**B4F989 (Actin-7) in Zea mays**

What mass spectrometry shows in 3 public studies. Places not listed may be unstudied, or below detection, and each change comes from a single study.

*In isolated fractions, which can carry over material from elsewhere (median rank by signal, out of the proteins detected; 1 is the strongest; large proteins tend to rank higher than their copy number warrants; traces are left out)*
• leaf, depleted of abundant proteins | #22 of 2100 (1 study)
• root apoplast, apoplastic fluid | #290 of 1200 (1 study)
• root, soluble fraction | #330 of 1100 (1 study)